Pseudomonas aeruginosa THUMP domain-containing protein (PA14_24665)

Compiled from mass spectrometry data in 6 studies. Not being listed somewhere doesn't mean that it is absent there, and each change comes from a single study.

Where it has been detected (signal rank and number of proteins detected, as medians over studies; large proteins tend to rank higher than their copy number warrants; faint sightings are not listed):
cultured cells: no. 1300 of 2600 (5 studies, 860 to 1600)

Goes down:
Pseudomonas aeruginosa PA14 liquid cultures | 6 h vs 1 h of growth | 1.5-fold (n=4)
Pseudomonas aeruginosa PA14 liquid cultures | 10 h vs 1 h of growth | 2.3-fold (n=4)